Gallus gallus SH3BGRL (SH3 domain-binding glutamic acid-rich-like protein) [Q5F3C9]

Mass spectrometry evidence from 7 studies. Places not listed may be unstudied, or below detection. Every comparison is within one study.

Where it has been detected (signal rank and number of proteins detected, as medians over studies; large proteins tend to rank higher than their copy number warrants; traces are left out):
• brain	rank 370 of 6300 (1 study)
• midbrain	rank 520 of 5800 (1 study)
• chondrogenic micromass culture	rank 960 of 5900 (1 study)
• bursa of Fabricius (Gallus gallus with Reticuloendotheliosis virus)	rank 1100 of 5600 (1 study)
• liver	rank 1100 of 5300 (1 study)
• DT40 cells	rank 1600 of 5100 (2 studies, 920 to 2200)

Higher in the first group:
• day 15 vs day 1 of chondrogenic culture, in chondrogenic micromass cultures from chicken embryonic limb bud chondroprogenitor cells: 2.2× (n=3)
• day 6 vs day 1 of chondrogenic culture, in chondrogenic micromass cultures from chicken embryonic limb bud chondroprogenitor cells: 2.9× (n=3)